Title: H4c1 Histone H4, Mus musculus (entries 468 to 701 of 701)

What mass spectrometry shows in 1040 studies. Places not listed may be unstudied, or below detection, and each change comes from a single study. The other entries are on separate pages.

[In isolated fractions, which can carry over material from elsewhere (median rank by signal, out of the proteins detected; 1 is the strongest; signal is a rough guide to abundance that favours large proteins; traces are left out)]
- heart, decellularized extracellular matrix: no. 37 of 2600 (1 study)
- mesothelial cells, membranes: no. 56 of 6000 (1 study)
- TKE2 cells, extracellular vesicles: no. 27 of 1200 (1 study)
- brain and spinal cord, myelin: no. 56 of 4400 (1 study)
- cytotoxic T cells, culture medium: no. 28 of 1000 (1 study)
- liver, nucleus: no. 46 of 2800 (1 study)
- small intestinal epithelial cells, cytosol: no. 62 of 4900 (1 study)
- mast cells, secretome: no. 17 of 340 (1 study)
- cancer-associated fibroblasts, culture medium: no. 55 of 3400 (1 study)
- hippocampus, plaque penumbra 2: no. 21 of 440 (1 study)
- embryonic fibroblasts, culture medium: no. 33 of 1000 (1 study)
- brain endothelial cells, extracellular vesicles: no. 74 of 4900 (1 study)
- C2C12 myotubes, culture medium: no. 38 of 1200 (1 study)
- pancreas, extracellular matrix: no. 16 of 200 (1 study)
- kidney, ribosomes: no. 20 of 310 (1 study)
- dermal fibroblasts, extracellular matrix: no. 12 of 110 (1 study)
- bone marrow-derived dendritic cells, phagosomes: no. 55 of 2300 (1 study)
- 67NR cells, extracellular vesicles: no. 28 of 510 (1 study)
- pancreatic cancer cells, culture medium: no. 66 of 2800 (1 study)
- B16-F10 cells, protein aggregates: no. 46 of 1400 (1 study)
- thymus, ribosomes: no. 19 of 230 (1 study)
- hippocampus, plaque penumbra 1: no. 24 of 360 (1 study)
- spleen, amyloid fibrils: no. 12 of 77 (1 study)
- embryonic fibroblasts, chromatin gradient fraction 2: no. 60 of 1900 (1 study)
- liver, decellularized extracellular matrix: no. 16 of 140 (1 study)
- placenta, extracellular vesicles: no. 50 of 1200 (1 study)
- prostate dorsolateral lobe, extracellular matrix: no. 50 of 1200 (1 study)
- inferior colliculus, synaptosome-enriched P2 fraction: no. 110 of 4700 (1 study)
- SCLC cells, extracellular vesicles: no. 80 of 2300 (1 study)
- Melan-A cells, extracellular vesicles: no. 49 of 830 (1 study)
- cytotoxic T cells, extracellular vesicles: no. 56 of 1100 (2 studies, 36 to 76)
- B16-F1R2 cells, extracellular vesicles: no. 68 of 1500 (1 study)
- hepatic stellate cells, cytosol: no. 98 of 3100 (1 study)
- hippocampus, synaptic membranes: no. 100 of 2900 (1 study)
- brain, ribosomes: no. 35 of 340 (1 study)
- hippocampus, senile plaques: no. 31 of 250 (1 study)
- reprogrammed hepatocytes, culture medium: no. 83 of 1700 (1 study)
- dermal microvascular endothelial cells, extracellular vesicles: no. 120 of 3300 (1 study)
- skeletal muscle, myofibrillar fraction: no. 68 of 1100 (1 study)
- B16-F10 cells, extracellular vesicles: no. 80 of 1400 (2 studies, 59 to 100)
- brain, synaptoneurosomes: no. 140 of 4300 (1 study)
- striatum, synaptic membranes: no. 120 of 3000 (1 study)
- J774 macrophages, light membranes: no. 120 of 3100 (1 study)
- 4T1 cells, microvesicles: no. 50 of 460 (1 study)
- 3T3-J2 fibroblasts, culture medium: no. 79 of 1100 (1 study)
- liver, post-nuclear supernatant: no. 150 of 3800 (1 study)
- mesothelial cells, cytosol: no. 130 of 2600 (1 study)
- bone marrow-derived macrophages, extracellular vesicles: no. 76 of 830 (1 study)
- E0771 LM2 cells, plasma membrane: no. 150 of 3300 (1 study)
- T-cell blasts, T-cell immunological synaptosomes: no. 150 of 3300 (1 study)
- hippocampus, P2 membrane fraction: no. 140 of 2900 (1 study)
- urinary bladder, integral membranes: no. 120 of 1800 (1 study)
- liver, ribosomes: no. 46 of 280 (1 study)
- embryonic stem cells, cytosol: no. 160 of 3300 (1 study)
- RAW264.7 osteoclast-like cells, extracellular vesicles: no. 69 of 610 (1 study)
- MC3T3-E1 osteoblasts, extracellular vesicles: no. 73 of 650 (1 study)
- liver, extracellular matrix: no. 160 of 2800 (1 study)
- lung, integral membranes: no. 140 of 2200 (1 study)
- brain, amyloid plaques: no. 74 of 610 (1 study)
- prefrontal cortex, synaptic membranes: no. 170 of 3100 (1 study)
- HCA1 hepatocellular carcinoma cells, extracellular vesicles: no. 80 of 560 (1 study)
- embryonic stem cells, nuclear extract: no. 200 of 3200 (2 studies, 52 to 340)
- astrocytes, culture medium: no. 200 of 3400 (1 study)
- 4T1 cells, extracellular vesicles: no. 120 of 1100 (1 study)
- kidney tubular epithelial cells, mitochondria: no. 140 of 1400 (1 study)
- pancreatic ductal adenocarcinoma cells, integrin adhesion complexes: no. 77 of 420 (1 study)
- skeletal muscle, soluble fraction: no. 210 of 3100 (1 study)
- spleen, integral membranes: no. 180 of 2200 (1 study)
- 4T1 cells, big extracellular vesicles: no. 100 of 620 (1 study)
- embryonic fibroblasts, cell surface: no. 130 of 970 (2 studies, 120 to 140)
- feces, extracellular proteins (Mus musculus with microbial community): no. 82 of 370 (1 study)
- blood serum, depleted of abundant proteins: no. 180 of 1700 (2 studies, 160 to 200)
- cerebral cortex, synaptosomes: no. 410 of 8100 (1 study)
- cerebral cortex, synaptic fraction: no. 190 of 1700 (1 study)
- C2C12 cells, cytoplasm: no. 390 of 6900 (1 study)
- heart, membranes: no. 290 of 3800 (2 studies, 110 to 460)
- mouse embryonic fibroblasts, extracellular vesicles: no. 80 of 280 (1 study)
- intestine, integral membranes: no. 210 of 1900 (1 study)
- 8661 pancreatic cancer cells, culture medium: no. 250 of 2600 (1 study)
- hepatocytes, culture medium: no. 180 of 1400 (1 study)
- heart, mitochondria: no. 190 of 1400 (7 studies, 81 to 390)
- bone marrow-derived macrophages, phagosomes: no. 240 of 2100 (1 study)
- triceps brachii muscle, myofibrillar fraction: no. 120 of 460 (1 study)
- neocortex, polysomes: no. 240 of 2000 (1 study)
- COPI vesicles: no. 130 of 560 (1 study)
- Neuro-2a cells, soluble fraction: no. 200 of 1300 (1 study)
- brown adipose tissue, mitochondria: no. 200 of 1200 (5 studies, 110 to 270)
- brain, extracellular vesicles: no. 240 of 1600 (4 studies, 8 to 490)
- iKras PDAC cells, RNA-bound proteins (OOPS interface): no. 290 of 2200 (1 study)
- fibroblasts, culture medium: no. 280 of 1900 (2 studies, 36 to 510)
- forebrain, integral membranes: no. 290 of 1900 (1 study)
- skeletal muscle, integral membranes: no. 230 of 1100 (1 study)
- hippocampus, synaptosomes: no. 520 of 5600 (2 studies, 300 to 740)
- brain endothelial cells, culture medium: no. 320 of 2000 (1 study)
- bone marrow-derived macrophages, culture medium: no. 280 of 1200 (1 study)
- embryonic stem cells, cell surface: no. 260 of 1000 (1 study)
- Renca cells, extracellular vesicles: no. 240 of 840 (1 study)
- synaptosomes: no. 420 of 2300 (2 studies, 390 to 450)
- 9091 pancreatic cancer cells, culture medium: no. 480 of 2700 (1 study)
- liver, mitochondria: no. 480 of 2400 (3 studies, 91 to 720)
- kidney, extracted fraction: no. 520 of 2300 (1 study)
- embryonic fibroblasts, cytoplasm: no. 500 of 2000 (1 study)
- heart left ventricle, soluble fraction: no. 710 of 3800 (1 study)
- MH-S cells, extracellular vesicles: no. 760 of 4300 (1 study)
- hippocampus, FACS-sorted mossy fiber synaptosomes: no. 600 of 2400 (1 study)
- neocortex, 80S ribosomes: no. 670 of 2200 (1 study)
- striatum, synaptosomes: no. 1500 of 7800 (1 study)
- cerebral cortex, cytosol: no. 1700 of 8200 (1 study)
- hippocampus, cytosol: no. 2100 of 7800 (1 study)

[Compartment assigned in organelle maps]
- nucleus: kidney, liver, tibialis anterior muscle, RAW264.7 cells

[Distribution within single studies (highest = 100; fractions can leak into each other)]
- blastocyst 100, morula 29, 8-cell embryo 9, 4-cell embryo 7, down to germinal vesicle oocytes 3
- spleen 100, lung 25, cerebellum 24, kidney 18, down to skeletal muscle 12
- intestinal villus 100, intestinal crypt (Paneth cell-enriched) 94, intestinal smooth muscle 36
- thymus 100, lung 90, spleen 56, kidney 4
- blastocyst 100, morula 42, 8-cell embryo 27, 4-cell embryo 12, down to MII oocytes 7
- liver pericentric heterochromatin 100, brain pericentric heterochromatin 35, brain nucleus 5, liver nucleus 5
- microglia 100, cultured microglia 55, BV-2 cells 6
- cerebellum 100, hippocampus 27, cerebral cortex 22
- lung 100, large intestine 80, stomach 67, kidney 53, down to bone marrow 9
- fractions of neural stem cells: nucleus 100, cytosol 6, whole 3
- fractions of 4T1 cells: small extracellular vesicles 100, blebbisomes 50, 2800 g pellet 22, large extracellular vesicles 19, down to motile vesicles 11

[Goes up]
- 8-cell embryo vs 4-cell embryo [mouse oocytes and preimplantation embryos]: 2.3x (n=3)
- trametinib plus nintedanib (3 days) vs untreated [secreted proteins in concentrated culture supernatant of mouse 9091 pancreatic cancer cells]: 4.8x (n=3)
- trametinib plus nintedanib (7 days) vs untreated [secreted proteins in concentrated culture supernatant of mouse 9091 pancreatic cancer cells]: 10x (n=3)
- day 17 vs day 15 [amniotic fluid of mouse fetuses]: 6.3x (n=3)
- rapamycin vs no rapamycin, both with anti-IgM + anti-CD40 + IL-4 [primary B cells from mouse lymph nodes, activated in culture]: 1.9x (n=3)
- blastocyst vs full-grown oocyte [blastocysts from C57BL/6J female x PWK/PhJ male mice, cultured in vitro from 8-cell embryos vs full-grown oocytes of C57BL/6J female mice]: 26x (n=2)
- mTOR inhibitor (2 days) vs normal E4.5 [single pre-implantation mouse embryos]: 3x (n=5)
- malaria-associated ARDS at 7 days post-infection vs uninfected control [serum of adult male DBA/2 mice]: quantified only in ARDS 7 dpi (n=4)
- carbon black (162 µg, day 1) vs vehicle control [bronchoalveolar lavage fluid of mice after intratracheal instillation]: 11x (n=3)
- carbon black (162 µg, day 3) vs vehicle control [bronchoalveolar lavage fluid of mice after intratracheal instillation]: 12x (n=3)
- LPS (48 h) vs unchallenged, wild type mice [bronchoalveolar lavage fluid of mice]: 12x
- LPS (48 h) vs unchallenged, mannose receptor knockout mice [bronchoalveolar lavage fluid of mice]: 30x
- myotubes (72-96 h of differentiation) vs myoblasts (0-24 h of differentiation) [C2C12 mouse myoblast cultures]: 2.2x (n=2)
- 24 h starvation vs untreated [cultured Kras-driven mouse cancer cells (PMXS vector control line)]: 1.6x (n=3)
- neonatal vs normal-hearing adult [cochleae of male BALB/c mice vs cochleae of adult male BALB/c mice]: 3.9x (n=3)
- DSS colitis day 10 vs healthy [decellularized extracellular matrix of colon from mice]: 2x (n=5)
- DSS colitis day 38 vs healthy [decellularized extracellular matrix of colon from mice]: 3.4x (n=5)
- DSS colitis day 80 vs healthy [decellularized extracellular matrix of colon from mice]: 2.7x (n=5)
- lysolecithin lesion at 7 dpi vs no injection [corpus callosum of mice]: 2.4x (n=4)
- Beng50 vs untreated, wild-type cells [cultured mouse cells with wild-type ZNG1]: 1.5x (n=4)
- ZNG1 mutant vs wild type, both with Beng50 [cultured mouse cells with mutant ZNG1 vs cultured mouse cells with wild-type ZNG1]: 1.9x (n=4)
- CYLD-deficient vs wild-type, day 4 of reprogramming [mouse embryonic fibroblasts and early iPSC colonies during reprogramming with Yamanaka factors]: 2.5x (n=3)
- Dmxl1 and Dmxl2 double knockout vs control sgRNA [conditioned Opti-MEM medium (secretome) of doxycycline-induced Cas9 mouse embryonic fibroblasts]: 3x (n=5)
- Fbn1 G234D/G234D homozygous mutant vs wild type [secretome of cultured mouse dermal fibroblasts]: 2x (n=3)
- 120 h vs 0 h [mouse embryonic stem cell-derived gastruloids]: 1.5x (n=3)
- day 4 neutrophils vs day 0 progenitors, control cells [neutrophils differentiated from mouse Hoxb8 cells for 4 days vs mouse Hoxb8 cell-derived progenitors, before differentiation]: 2.9x (n=3)
- LPS (6 h) vs untreated, in MARCKS knockout cells [immortalized mouse macrophages with CRISPR MARCKS knockout]: 1.5x (n=3)
- unilateral ureteral obstruction vs sham operation [kidney of adult mice]: 2x (n=5)
- Slc33a1 knockout with empty vector vs Slc33a1 cDNA add-back [Slc33a1 knockout KPK mouse lung cancer cells]: 2x (n=3)
- K6W-Ub transgenic vs wild type, at postnatal day 1 [whole lenses of postnatal day 1 C57BL/6J mice]: 3x (n=3)
- postnatal day 30 vs postnatal day 1, wild type [whole lenses of postnatal day 30 C57BL/6J mice vs whole lenses of postnatal day 1 C57BL/6J mice]: 1.3x (n=3)
- DEN-induced tumor vs saline-treated liver [mitochondria isolated from liver of adult C3H/HeJ mice]: 2x (n=8)
- high-fat diet with ethanol in drinking water vs untreated [peptidisc membrane protein library from liver of mice]: 4.1x (n=3)
- high-fat diet vs regular chow diet, 6 months [liver of Ldlr-deficient mice]: 2x (n=6)
- hepatocyte-specific Atg7 knockout vs control [cytoplasmic fraction of livers from 3-month-old C57BL/6 mice]: 6.1x
- 4F mini-oocytes (day 21) vs in vivo fully grown oocytes [oocyte-like cells (mini-oocytes) induced in culture from mouse embryonic stem cells vs fully grown oocytes collected from ovaries of mice]: 1.8x (n=3)
- morula vs 8-cell embryo [mouse oocytes and pre-implantation embryos, zona pellucida removed]: 3.3x (n=2)
- 24 h 2D culture of primary hepatocytes vs whole liver [primary hepatocytes isolated from liver of adult male C57BL/6NTac mice and 2D-cultured vs liver of adult male C57BL/6NTac mice]: 1.9x (n=8)
- IFN-γ activation vs resting [phagosomes isolated from RAW264.7 mouse macrophages]: 2.1x (n=3)
- homozygous R349P desmin knock-in vs wild type, type I fibers [laser-microdissected type I fibers of soleus and tibialis anterior muscle from mice]: 2.4x (n=3)
- homozygous R349P desmin knock-in vs wild type, type IIa fibers [laser-microdissected type IIa fibers of soleus and tibialis anterior muscle from mice]: 2.3x (n=3)
- zygotene vs leptotene spermatocytes [sorted male germ cells from mouse testis]: 1.7x (n=3)
- corneal abrasion (18 h) vs basal, in Pax6+/- mutant mice [tears of adult male mice]: 4.4x (n=5)
- MuRF1 overexpression vs empty vector control [tibialis anterior muscle of adult C57BL/6 mice electroporated with plasmid]: 1.5x (n=4)

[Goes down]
- low-quality vs standard-quality feeder layer, medium at 6 h [conditioned medium of lethally irradiated mouse 3T3-J2 fibroblast feeder cells]: 7.1x (n=3)
- low-quality vs standard-quality feeder layer, medium at 16 h [conditioned medium of lethally irradiated mouse 3T3-J2 fibroblast feeder cells]: 2.1x (n=3)
- 50 uM H2O2 for 12 h vs untreated [mouse 661W photoreceptor-derived cells]: 1.4x (n=3)
- LPS + IL-4 stimulation vs naive [primary B cells from mouse lymph nodes, activated in culture]: 2.4x (n=3)
- activated vs naive [primary B cells from mouse lymph nodes]: 2.8x (n=3)
- LPS and IL-4 (24 h) vs naive [CD19+ B cells sorted from lymph nodes of adult C57BL/6 mice]: 2x (n=3)
- anti-CD40 + IL-4 (40 h) vs naive [B cells purified from lymph nodes of adult C57BL/6 mice]: 2.4x (n=3)
- anti-IgM + anti-CD40 (40 h) vs naive [B cells purified from lymph nodes of adult C57BL/6 mice]: 1.7x (n=3)
- anti-IgM + anti-CD40 + IL-4 (40 h) vs naive [B cells purified from lymph nodes of adult C57BL/6 mice]: 2.3x (n=3)
- anti-IgM + IL-4 (40 h) vs naive [B cells purified from lymph nodes of adult C57BL/6 mice]: 2.9x (n=3)
- leukemia with heterozygous mutant IL7R vs control pro/pre-B cells [sorted CD45-intermediate B220-intermediate IgM-negative pro- and pre-B cell precursors from bone marrow of mice]: 2x (n=3)
- leukemia with homozygous mutant IL7R vs control pro/pre-B cells [sorted CD45-intermediate B220-intermediate IgM-negative pro- and pre-B cell precursors from bone marrow of mice]: 2.2x (n=3)
- Fa2h knockout vs wild type, at 13 months of age [myelin purified from brains of mice]: 1.5x (n=3)
- cold (6 °C) for 7 days vs thermoneutrality (30 °C) [crude mitochondrial fraction from brown adipose tissue of adult mice]: 2.3x (n=3)
- 12 weeks high-fat diet vs chow diet, in wild type [brown adipose tissue of mice]: 1.4x (n=4)
- cycloheximide (12 h) vs untreated (12 h) [cultured early preimplantation embryos of mice]: 2.6x (n=2)
- Ssbp1 knockout vs control [ultrapure mitochondria isolated from hearts of 17-week-old mice]: 2.7x (n=5)
- Rbm20 R636Q knock-in vs wild type [NP-40 soluble fraction of left ventricles of 14-17 week old mice]: 2.1x (n=6)
- extracellular Kdo2-lipid A (1 ng/mL, 24 h) vs untreated [immortalized bone-marrow-derived macrophages from mice]: 1.7x (n=3)
- transfected Kdo2-lipid A (1 ng/mL, 24 h) vs untreated [immortalized bone-marrow-derived macrophages from mice]: 1.7x (n=3)
- Pam3CSK4 priming then transfected Kdo2-lipid A vs untreated [immortalized bone-marrow-derived macrophages from mice]: 1.6x (n=3)
- high-fat diet-induced obesity vs chow-fed control [inguinal white adipose tissue of adult male C57BL/6J mice]: 2.1x (n=5)
- Mycobacterium tuberculosis infection (MOI 5, 24 h) vs uninfected [J774.2 mouse macrophage cells]: 2.2x (n=3)
- 4 weeks vs 1 week of age [kidney of C57BL/6J mice]: 2x (n=10)
- postnatal day 1 vs embryonic day 15.5, wild type [whole lenses of postnatal day 1 C57BL/6J mice vs whole lenses of embryonic day 15.5 C57BL/6J mice]: 4.4x (n=3)
- bleomycin vs saline, in Vcan heterozygous mice [lung tissue of mice]: 1.9x (n=3)
- 32 °C vs 37 °C, both in 350 mOsm/l medium [quiescent primary lung fibroblasts from mice, grown to confluence in culture]: 1.3x (n=2)
- Ba-EVs (periodontitis model) vs control EVs [extracellular vesicles from mouse macrophage cultures]: 4.7x (n=3)
- day 21 vs day 7 of osteogenic differentiation [matrix vesicles isolated from extracellular matrix of MC3T3-E1 mouse osteoblast cultures]: 2x (n=3)
- APP NL-G-F knock-in vs wild type, 6 months old [CD11b-positive microglia isolated from cerebrum of mice]: 1.8x (n=3)
- 24 h activation with anti-CD3/CD28 vs resting, young mice [naive CD4+ T cells purified from spleens of mice]: 2.3x (n=3)
- P0 vs E17 [neocortex lysate of CD-1 mice]: 1.5x (n=3)
- valinomycin vs vehicle [mouse NIH-3T3 fibroblasts]: 2x (n=3)
- postnatal day 5 vs day 2 [oocytes isolated from mouse ovaries]: 5.8x (n=6)
- beta-cell Atg7 knockout vs littermate control [islets of Langerhans from young adult mice]: 1.3x (n=3)
- repeated LPS stimulation (LPS-tolerant) vs untreated [serum-free culture medium (secretome) of mouse RAW264.7 macrophages]: 5.5x (n=4)
- repeated LPS stimulation (LPS-tolerant) vs single LPS stimulation [serum-free culture medium (secretome) of mouse RAW264.7 macrophages]: 9.3x (n=4)
- LPS vs untreated, in ROSA control knockout cells [RAW264.7-Dox-Cas9 mouse macrophage cells with Cas9 induced by doxycycline]: 1.8x (n=3)
- Mycobacterium abscessus infection vs uninfected [microvesicles isolated from culture medium of mouse RAW 264.7 macrophages]: 1.8x (n=3)
- AdipoR1 knockout vs wild type [neural retina of mice]: 1.7x (n=6)
- rd10 retinal degeneration vs wild type [retinas of young adult C57BL/6J mice raised in the dark until P28 then in cyclic light]: 1.9x (n=6)
- activated (CD11a-positive) vs control (CD11a-negative) CD4+ T cells, in P2rx7 knockout mice [flow-sorted splenic CD4+ T cells from Plasmodium chabaudi-infected mice at day 6 of infection]: 2x (n=3)

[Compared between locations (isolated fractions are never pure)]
- big EVs vs small EVs [Mus musculus 4T1 cells]: 58x lower (n=3)
- MoVes vs small EVs [extracellular vesicles from mouse 4T1 breast cancer cells]: 7.8x lower (n=3)
- MoVes vs large EVs [extracellular vesicles from mouse 4T1 breast cancer cells]: 1.9x lower (n=3)
- brain capillary fraction vs whole brain lysate [Mus musculus]: 8.6x higher (n=4)
- isolated brain endothelial cells vs full brain tissue [Mus musculus]: 36x higher (n=4)
- cerebellum vs hippocampus, males [Mus musculus synaptic membranes]: 1.5x higher (n=4)
- dentate gyrus granule cells vs CA pyramidal cells [Mus musculus]: 2.5x higher (n=2)
- distal vs proximal colon epithelium [Mus musculus]: 1.6x higher (n=4)
- crypt region (Paneth cell-enriched) vs smooth muscle [laser-capture microdissected regions of mouse small intestine]: 2.7x higher (n=3)
- kidney vs liver, ZT10 [Mus musculus nuclear extract]: 3.8x higher (n=3)
- pericentric heterochromatin vs whole nuclei, liver [Mus musculus liver]: 19x higher (n=3)
- lung vs kidney [Mus musculus]: 14x higher (n=3)
- lung vs liver [Mus musculus membranes]: 8.5x higher (n=3)
- lung vs liver, ZT10 [Mus musculus nuclear extract]: 2.5x higher (n=3)
- nucleus vs whole cell input [mouse neural stem cells]: 30x higher (n=4)
- nucleus vs cytosol [mouse neural stem cells]: 15x higher (n=4)
- preCFU-E vs preMegE, both wild type [Mus musculus]: 1.7x lower (n=3)
- outer nuclear layer vs photoreceptor segments, in control mice [Mus musculus]: 4.5x higher (n=6)
- right atrium vs right ventricle [heart tissue of mice]: 2.3x higher (n=3)
- type IIb vs type I fibers [myosin-heavy-chain-immunolabeled, laser-microdissected skeletal muscle fibers from soleus and tibialis anterior of wild-type mice]: 2x lower (n=15)
- type IIx vs type I fibers [myosin-heavy-chain-immunolabeled, laser-microdissected skeletal muscle fibers from soleus and tibialis anterior of wild-type mice]: 1.8x lower (n=13)
- TIS vs parental cell lysate [Mus musculus T-cell blasts]: 11x lower (n=3)
- TIS vs parental cell lysate [Mus musculus T-cell blasts]: 9.7x lower (n=3)
- exosomes vs parental cell lysate [Mus musculus T-cell blasts]: 2.2x lower (n=3)
- thymus vs spleen [Mus musculus]: 1.6x higher (n=3)

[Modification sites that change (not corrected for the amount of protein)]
- S48 phosphorylation (P62806): Fgfr2 lacking exon 18 overexpression vs GFP [mouse NMuMG mammary epithelial cells stably expressing the indicated construct]: 1.5x lower (n=4)
- S48 phosphorylation (P62806): Fgfr2 lacking exon 18 fused to Bicc1 vs full-length Fgfr2 fused to Bicc1 [mouse NMuMG mammary epithelial cells stably expressing the indicated construct]: 1.9x lower (n=3)